## SAC8 Phosphoinositide phosphatase SAC8 in Arabidopsis thaliana [Q96328]

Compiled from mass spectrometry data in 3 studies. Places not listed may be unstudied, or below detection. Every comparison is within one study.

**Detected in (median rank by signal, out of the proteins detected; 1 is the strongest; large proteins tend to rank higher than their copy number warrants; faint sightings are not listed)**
- root: rank 2500 of 4700 (2 studies)

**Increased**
- carbon starvation vs control with carbon, in atg5 knockout — Arabidopsis thaliana plants — quantified only in atg5 carbon starvation (n=4)
- nitrogen starvation vs control with nitrogen, in atg5 knockout — Arabidopsis thaliana plants — 1.6× (n=4)